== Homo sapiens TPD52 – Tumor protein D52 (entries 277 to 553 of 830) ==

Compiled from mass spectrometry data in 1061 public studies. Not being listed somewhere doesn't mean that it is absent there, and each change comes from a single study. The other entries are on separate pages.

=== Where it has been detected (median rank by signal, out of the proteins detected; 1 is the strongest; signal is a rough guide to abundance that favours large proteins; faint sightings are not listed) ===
  glomerulus  #800 of 1800 (4 studies, 540 to 1500)
  thyroid gland  #1200 of 4000 (3 studies, 910 to 1900)
  neuroblastoma cells  #970 of 2700 (2 studies, 670 to 1300)
  brain  #1300 of 4900 (4 studies, 710 to 2700)
  glioma stem cells  #1600 of 7000 (3 studies, 1300 to 1900)
  Flp-In T-REx 293 cells  #1700 of 8300 (1 study)
  T-REx-293 cells  #1600 of 7100 (2 studies, 1500 to 1600)
  A549 cells (Homo sapiens with Simian adenovirus Y25 with Severe acute respiratory syndrome coronavirus 2)  #1500 of 6400 (1 study)
  SUM159PT cells  #1400 of 5600 (6 studies, 400 to 1900)
  substantia nigra  #1100 of 3200 (4 studies, 570 to 2400)
  U2OS cells  #1400 of 5400 (17 studies, middle half 1100 to 1700)
  transplanted colon organoids  #1300 of 4700 (1 study)
  HaCaT cells (Homo sapiens with Human alphaherpesvirus 1)  #1400 of 5800 (1 study)
  A549-hACE2 cells  #1500 of 6700 (1 study)
  prostate  #950 of 2500 (3 studies, 600 to 1900)
  BT12 cells  #920 of 2400 (1 study)
  ovarian clear cell carcinoma cells  #1500 of 6100 (1 study)
  A549-hACE2 cells (Homo sapiens with Severe acute respiratory syndrome coronavirus 2)  #1600 of 6700 (1 study)
  CA1 region of hippocampus  #1400 of 5300 (1 study)
  UM-UC-3 cells  #1200 of 4100 (2 studies, 640 to 1800)
  liver metastasis  #1600 of 7000 (1 study)
  MDA-MB-231-LM2 cells  #1400 of 5600 (1 study)
  lymphoblastoid cells  #1200 of 3600 (2 studies, 1000 to 1300)
  HGEK-16 gingival keratinocytes (Homo sapiens with Aggregatibacter actinomycetemcomitans)  #1100 of 3300 (1 study)
  CD4+CCR6+ T cells  #1400 of 5000 (1 study)
  cerebellar cortex  #750 of 1500 (1 study)
  UPMD2 cells  #1100 of 3200 (1 study)
  sputum  #860 of 1900 (2 studies, 690 to 1000)
  SW620 cells  #1600 of 6500 (5 studies, 1200 to 2100)
  HPB-ALL cells  #1100 of 3200 (1 study)
  sperm  #1400 of 5000 (3 studies, 1100 to 5400)
  BEAS-2B cells  #1400 of 5100 (2 studies, 1100 to 1700)
  MV4-11 cells  #1600 of 6700 (3 studies, 1000 to 2800)
  A549 cells (Homo sapiens with Severe acute respiratory syndrome coronavirus 2)  #1200 of 3600 (3 studies, 990 to 2400)
  peripheral blood leukocytes  #1300 of 4100 (1 study)
  urothelial tumor cells  #1200 of 3700 (1 study)
  SK-MEL-147 cells  #1800 of 8000 (1 study)
  cerebral cortex  #1500 of 5500 (5 studies, 940 to 2600)
  THP-1 cells  #1500 of 5100 (13 studies, middle half 1300 to 2100)
  prefrontal cortex  #820 of 1600 (3 studies, 410 to 840)
  pancreatic stroma  #920 of 2000 (1 study)
  SW48 cells  #1200 of 3400 (1 study)
  induced neurons  #1600 of 6400 (5 studies, 630 to 4100)
  Caco-2 cells (Homo sapiens with Severe acute respiratory syndrome coronavirus 2)  #1500 of 5100 (4 studies, 1000 to 2600)
  kidney  #1100 of 3000 (7 studies, 820 to 1800)
  high-grade glioma  #1400 of 4600 (1 study)
  ERα-CALUX cells  #1400 of 4700 (1 study)
  LPS141 cells  #1700 of 6600 (1 study)
  H292 cells  #850 of 1700 (1 study)
  HEK293 cells  #1600 of 6000 (43 studies, middle half 1200 to 2100)
  lymph node  #940 of 2000 (1 study)
  Caki-1 cells  #1200 of 3400 (1 study)
  dermal microvascular endothelial cells  #1700 of 6700 (2 studies, 620 to 2800)
  HaCaT cells  #1300 of 3900 (5 studies, 650 to 1500)
  MCF7 and T47D cells  #1800 of 7400 (1 study)
  urothelial tumoroids  #1300 of 3800 (1 study)
  LS174T cells  #1500 of 4700 (2 studies, 730 to 2200)
  internal thoracic artery endothelial cells  #1200 of 3000 (1 study)
  Hep3B2.1-7 cells  #1700 of 6600 (1 study)
  KM12C cells  #1800 of 6800 (1 study)
  A2780 cells  #1700 of 6100 (4 studies, 370 to 2000)
  KBM-7 cells  #1900 of 7500 (1 study)
  olfactory bulb  #1100 of 2700 (1 study)
  appendix  #980 of 2000 (1 study)
  MDA-MB-231 cells  #1500 of 4700 (34 studies, middle half 1200 to 1800)
  gingival crevicular fluid (Homo sapiens with microbial community)  #1100 of 2500 (1 study)
  LOUCY cells  #1300 of 3600 (1 study)
  cerebellum  #1300 of 3700 (5 studies, 580 to 1900)
  Ewing sarcoma xenograft tumors (Homo sapiens with Mus musculus)  #1700 of 5600 (1 study)
  pancreatic cancer cells  #1900 of 7000 (2 studies, 1800 to 1900)
  podocytes  #1100 of 2400 (1 study)
  786-O cells  #1000 of 2200 (1 study)
  DAOY cells  #1700 of 5900 (2 studies, 1500 to 1900)
  HEK293T cells  #1600 of 5400 (42 studies, middle half 1200 to 2300)
  PSN1 cells  #2100 of 8900 (1 study)
  RPTEC/TERT1 cells  #1300 of 3300 (2 studies, 1100 to 1500)
  Caco-2 cells  #1600 of 4900 (6 studies, 820 to 2200)
  HPAF-II cells  #1200 of 2700 (3 studies, 300 to 1300)
  OECM-1 cells  #1800 of 6700 (1 study)
  H9 embryonic stem cells  #1500 of 4600 (1 study)
  H460 cells  #1600 of 4800 (2 studies, 740 to 2400)
  RC-K8 cells  #2000 of 7800 (1 study)
  Huh7 cells (Homo sapiens with Severe acute respiratory syndrome coronavirus 2)  #1700 of 5900 (2 studies, 850 to 2600)
  KM12SM cells  #1800 of 6700 (1 study)
  PEO1 cells  #1800 of 6300 (1 study)
  liver  #1600 of 4700 (14 studies, middle half 1300 to 1800)
  thyroid  #1000 of 2000 (2 studies)
  SeAx cells  #1300 of 3500 (1 study)
  NUGC cells  #1100 of 2200 (1 study)
  activated CD4+ T cells  #1400 of 3400 (1 study)
  Capan-2 cells  #1100 of 2400 (3 studies, 1000 to 1400)
  OE33 cells  #1600 of 4600 (2 studies, 900 to 2200)
  epidermis  #1100 of 2300 (3 studies, 840 to 1200)
  MKN cells  #1100 of 2200 (1 study)
  A549 cells (Homo sapiens with Human adenovirus C serotype 5)  #1800 of 5600 (1 study)
  K029A cells  #1900 of 6300 (1 study)
  SUIT-2 cells  #1100 of 2300 (2 studies, 800 to 1500)
  BT-549 cells  #2000 of 7000 (3 studies, 1900 to 3600)
  GAMG cells  #1900 of 6600 (1 study)
  iPSC-derived midbrain dopaminergic neurons  #1900 of 6800 (2 studies, 1900 to 2000)
  HEK293 Flp-In cells  #2200 of 8400 (1 study)
  glioblastoma cells  #2000 of 7200 (3 studies, 550 to 5100)
  OKF6/TERT1 cells  #1500 of 4100 (1 study)
  293T cells (Homo sapiens with Severe acute respiratory syndrome coronavirus 2)  #2100 of 7600 (1 study)
  microglia  #2000 of 7200 (1 study)
  SH-SY5Y cells  #2100 of 7300 (14 studies, middle half 1800 to 3500)
  HepG2 cells  #1900 of 6000 (18 studies, middle half 1600 to 2300)
  HK-2 cells (Homo sapiens with Severe acute respiratory syndrome coronavirus 2)  #1600 of 4300 (1 study)
  SW1990 cells  #2000 of 7000 (1 study)
  blastocyst  #1800 of 5800 (1 study)
  pluripotent stem cells  #1800 of 5600 (1 study)
  CFPAC-1 cells  #1100 of 2100 (1 study)
  AsPC-1 cells  #1800 of 5300 (2 studies, 1500 to 2000)
  lung  #1500 of 4000 (8 studies, middle half 1300 to 1800)
  triple-negative breast cancer cells  #1200 of 2300 (1 study)
  naive pluripotent stem cells  #1600 of 4300 (1 study)
  NB1 cells  #2200 of 8300 (2 studies, 1500 to 3000)
  HK-2 cells  #1700 of 4600 (2 studies, 1300 to 2100)
  SiHa cells  #930 of 1400 (1 study)
  QBI-293 cells  #2100 of 7000 (1 study)
  pancreatic stellate cells  #1600 of 4200 (1 study)
  T cells  #1400 of 3300 (4 studies, 640 to 2500)
  oocytes  #1100 of 1900 (1 study)
  Expi293F cells  #1500 of 3400 (1 study)
  diffuse intrinsic pontine glioma cells  #1300 of 2600 (1 study)
  hepatocytes  #1500 of 3500 (7 studies, 1000 to 1900)
  iPSC-derived midbrain progenitor cells  #2000 of 6700 (1 study)
  HD-MB03 cells  #1600 of 4300 (2 studies, 1500 to 1800)
  SNU-423 cells  #2000 of 6600 (1 study)
  pancreatic neuroendocrine neoplasm  #2100 of 7000 (1 study)
  ARPE-19 cells  #2000 of 6600 (2 studies, 1400 to 2700)
  nasal epithelium ALI culture (Homo sapiens with Severe acute respiratory syndrome coronavirus 2)  #1700 of 4300 (1 study)
  MNT-1 cells  #1900 of 5800 (2 studies, 1500 to 2300)
  MO3.13 cells  #1000 of 1700 (1 study)
  293T cells  #1900 of 5400 (2 studies, 1700 to 2100)
  nasal epithelium ALI culture  #1700 of 4300 (1 study)
  bronchial epithelial cells (Homo sapiens with Severe acute respiratory syndrome coronavirus 2)  #1900 of 5400 (1 study)
  PL45 cells  #1300 of 2500 (1 study)
  SUIT-2.028 cells  #1100 of 1700 (1 study)
  2102Ep cells  #1500 of 3200 (1 study)
  amniotic fluid cells  #1200 of 2200 (2 studies, 1200 to 1300)
  breast  #1700 of 4200 (2 studies, 1600 to 1700)
  seminal vesicle  #1100 of 1800 (1 study)
  GSC456 glioblastoma stem cells  #2200 of 7000 (1 study)
  cardiac organoids  #2100 of 6600 (1 study)
  MD55A3 cells  #2300 of 7700 (1 study)
  bronchial epithelial cells (Homo sapiens with Severe acute respiratory syndrome-related coronavirus)  #2000 of 5400 (1 study)
  colon submucosa/wall  #1500 of 3000 (1 study)
  CD4+ T cells  #1900 of 5300 (2 studies, 1800 to 2000)
  NCI-H1650 cells  #1600 of 3300 (1 study)
  iPSC-derived neuronal cells  #2400 of 7600 (1 study)
  HEK293T cells (Homo sapiens with Severe acute respiratory syndrome coronavirus 2)  #2000 of 5200 (1 study)
  Mast97 cells  #2500 of 8700 (1 study)
  NCI-H292 cells  #1200 of 2000 (1 study)
  induced pluripotent stem cells  #2300 of 7000 (14 studies, middle half 1900 to 3400)
  A549 cells (Homo sapiens with Influenza A virus)  #2300 of 7100 (4 studies, 950 to 2700)
  tumor  #2200 of 6200 (1 study)
  choroid plexus organoids  #2200 of 6300 (1 study)
  CD8+ T cells  #1300 of 2100 (2 studies, 820 to 1700)
  embryonic stem cells  #2400 of 7200 (3 studies, 630 to 4800)
  CD8+ T cell clones  #1500 of 2800 (1 study)
  keratinocytes  #1800 of 4200 (4 studies, 850 to 2600)
  U1 cells (Homo sapiens with Human immunodeficiency virus 1)  #2200 of 6400 (1 study)
  induced regulatory T cells  #1600 of 3500 (1 study)
  LX-2 cells  #2400 of 7300 (2 studies, 2300 to 2500)
  stem cell-derived cardiomyocyte aggregates  #1800 of 4000 (1 study)
  metastatic tumor  #1300 of 2100 (1 study)
  HepaRG cells  #1400 of 2400 (1 study)
  kidney cortex  #1600 of 3100 (3 studies, 630 to 1600)
  placenta  #1400 of 2500 (1 study)
  HPAC cells  #1400 of 2400 (3 studies, 1200 to 1500)
  HEL cells  #2100 of 5500 (1 study)
  92-1 cells  #1600 of 2900 (1 study)
  hepatocyte spheroids  #1600 of 3200 (3 studies, 1500 to 1700)
  Huh7 cells (Homo sapiens with MERS coronavirus)  #2400 of 6900 (1 study)
  SiHa cells (Homo sapiens with Human papillomavirus type 16)  #1800 of 3900 (1 study)
  mammary epithelial and breast cancer cell lines  #1900 of 4300 (1 study)
  air-liquid interface bronchial epithelial cultures (Homo sapiens with Rhinovirus C)  #1300 of 1900 (1 study)
  iPS cells  #1800 of 3800 (4 studies, 1000 to 2200)
  telencephalic organoids  #2300 of 5900 (1 study)
  CD8+ CAR-T cells  #2400 of 6400 (1 study)
  MIA PaCa-2 cells  #2100 of 5200 (11 studies, middle half 1800 to 2700)
  glioblastoma stem cells  #1700 of 3400 (1 study)
  iPSC-derived cardiomyocyte differentiation culture  #2000 of 4400 (1 study)
  Huh7 cells (Homo sapiens with SARS coronavirus)  #2400 of 6500 (1 study)
  LN-229 cells  #1600 of 2900 (1 study)
  neutrophils  #1800 of 3800 (2 studies, 1000 to 2700)
  oral squamous cell carcinoma  #2000 of 4600 (1 study)
  iPSC-derived cardiomyocytes  #2400 of 6500 (3 studies, 2000 to 3600)
  induced hepatocytes  #2300 of 5900 (1 study)
  kidney endothelial cells  #2800 of 8500 (1 study)
  143B cells  #2000 of 4500 (1 study)
  bladder cancer cell lines  #2100 of 4900 (1 study)
  A-498 cells  #2200 of 5300 (2 studies, 1100 to 3400)
  intrahepatic cholangiocarcinoma cell lines  #1600 of 2700 (1 study)
  THP-1 cells (Homo sapiens with Semliki Forest virus)  #2200 of 4900 (1 study)
  SCC13 cells  #2000 of 4400 (1 study)
  blood platelets  #1800 of 3200 (3 studies, 1300 to 2300)
  EA.hy926 cells  #2800 of 7900 (2 studies, 2500 to 3000)
  kidney organoids  #1800 of 3500 (1 study)
  platelets  #1800 of 3300 (4 studies, 950 to 2300)
  nasal mucosa  #1600 of 2400 (2 studies, 430 to 2700)
  iPSC-derived neural cells  #2900 of 8300 (1 study)
  anus  #1600 of 2600 (1 study)
  CD3+ T cells  #1800 of 3100 (1 study)
  kidney tubular epithelial cells  #3100 of 9200 (1 study)
  cortical organoids  #2300 of 4900 (3 studies, 1800 to 2500)
  HepAD38 cells  #2200 of 4400 (1 study)
  JeKo-1 cells  #2400 of 5500 (1 study)
  H226 cells  #1800 of 3100 (1 study)
  THP-1 macrophages  #2400 of 5500 (7 studies, 920 to 3200)
  Hs 766T cells  #1700 of 2700 (1 study)
  OV231 cells  #2800 of 7200 (1 study)
  SW480 and SW620 cells  #2000 of 3700 (1 study)
  iPSC-derived macrophages  #2400 of 5300 (1 study)
  MEL202 R625G-DEG cells  #3000 of 7900 (1 study)
  pheochromocytoma cells  #2000 of 3600 (1 study)
  neural stem cells  #3100 of 8400 (2 studies, 3000 to 3100)
  right atrium  #2400 of 5200 (1 study)
  HPDE cells  #1700 of 2500 (1 study)
  iPSC-derived cortical neurons  #2500 of 5500 (2 studies)
  SNU-387 cells  #2700 of 6300 (2 studies, 2600 to 2700)
  liver endothelial cells  #3100 of 8400 (1 study)
  OCI cells  #1800 of 2900 (1 study)
  liver spheroids  #2600 of 5900 (1 study)
  brainstem organoids  #1900 of 3000 (1 study)
  HUVEC  #2700 of 6400 (2 studies, 2600 to 2900)
  KM12 cells  #2500 of 5500 (2 studies, 2300 to 2800)
  entorhinal cortex  #2400 of 4800 (1 study)
  skeletal muscle  #2000 of 3200 (3 studies, 1200 to 2400)
  T2 cells  #2400 of 4700 (1 study)
  perirhinal cortex  #2400 of 4900 (1 study)
  left ventricle  #2800 of 6200 (3 studies, 2600 to 2900)
  LM2 cells  #3000 of 7400 (1 study)
  neurons  #2700 of 5800 (1 study)
  dermal lymphatic endothelial cells  #2400 of 4600 (1 study)
  pleura  #2600 of 5500 (1 study)
  A549 cells (Homo sapiens with Influenza B virus)  #2600 of 5300 (1 study)
  heart  #2000 of 3100 (2 studies, 920 to 3000)
  placenta barrier model  #3000 of 7000 (1 study)
  midbrain organoids  #2800 of 6300 (1 study)
  iris  #1900 of 2800 (1 study)
  CD34+ bone marrow cells  #2300 of 4100 (1 study)
  KCNR cells  #3400 of 8700 (1 study)
  N/TERT keratinocytes  #2500 of 4700 (1 study)
  SK-HEP-1 cells  #2200 of 3600 (1 study)
  WM239A cells  #3100 of 7200 (1 study)
  NT2-D1 cells  #2600 of 4800 (1 study)
  HMC3 cells  #3400 of 8200 (1 study)
  NCI-H23 cells  #2900 of 6100 (2 studies, 1800 to 4000)
  honeycomb cyst airway  #2200 of 3500 (1 study)
  monocyte-derived mature dendritic cells  #2300 of 3900 (1 study)
  limbal epithelial stem cells  #2400 of 4100 (1 study)
  primary hepatocytes  #2800 of 5400 (2 studies, 2200 to 3300)
  mature monocyte-derived dendritic cells  #2300 of 3800 (1 study)
  metastatic pancreatic ductal adenocarcinoma tumor  #3200 of 7000 (1 study)
  A673 cells  #2900 of 5900 (2 studies, 2300 to 3500)
  HT-1080 cells  #2700 of 5000 (5 studies, 2400 to 4500)
  neural progenitor cells  #3300 of 7300 (3 studies, 2300 to 4700)
  Burkitt lymphoma tumor  #2700 of 4900 (1 study)
  peripheral blood leukemia cells  #2900 of 5700 (2 studies, 2800 to 3000)
  AGS cells  #2800 of 5300 (3 studies, 2400 to 2900)
  olfactory mucosa  #2300 of 3300 (1 study)
  VL-17A cells  #3100 of 6100 (1 study)
  myocardium  #3000 of 6000 (1 study)
  endothelial colony forming cells  #3600 of 8300 (1 study)
  umbilical vein endothelial cells  #3000 of 5600 (4 studies, 1500 to 3400)
  THP-1 macrophages (Homo sapiens with Vaccinia virus)  #3400 of 7200 (1 study)
  medulloblastoma  #3500 of 7700 (2 studies, 2100 to 4900)
  lentoid bodies  #3700 of 8700 (1 study)
  ES-2 cells  #2800 of 4800 (1 study)
  cervical squamous cell carcinoma cells  #3200 of 6300 (1 study)
  leukemic stem/progenitor cells  #3600 of 7800 (1 study)
  1321N1 cells  #4300 of 11000 (1 study)
  mature monocyte-derived dendritic cells (Homo sapiens with human herpesvirus 1)  #2500 of 3800 (1 study)
  iPSC-derived astrocytes  #3000 of 5200 (1 study)
  C-28/I2 cells  #2600 of 3800 (1 study)